## XP_013852024.1 (cytochrome c oxidase subunit 6C isoform X1) in Sus scrofa

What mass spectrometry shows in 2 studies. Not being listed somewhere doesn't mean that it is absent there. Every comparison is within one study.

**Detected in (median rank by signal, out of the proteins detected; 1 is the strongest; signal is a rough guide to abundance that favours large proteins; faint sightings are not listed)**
heart  #170 of 1300 (2 studies, 130 to 200)
skeletal muscle  #610 of 2100 (1 study)
triceps brachii muscle  #430 of 950 (1 study)
biceps femoris muscle  #490 of 910 (1 study)